Title: PRX (Periaxin) in Equus caballus [A0A3Q2I4C1]

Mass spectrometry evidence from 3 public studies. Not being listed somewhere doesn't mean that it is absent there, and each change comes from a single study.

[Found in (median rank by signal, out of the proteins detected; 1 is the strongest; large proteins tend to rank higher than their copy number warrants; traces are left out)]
- dental pulp — #76 of 880 (1 study)
- superficial digital flexor tendon — #2100 of 4600 (1 study)
- right ventricle — #2800 of 4600 (1 study)
- deep digital flexor tendon — #2700 of 3900 (1 study)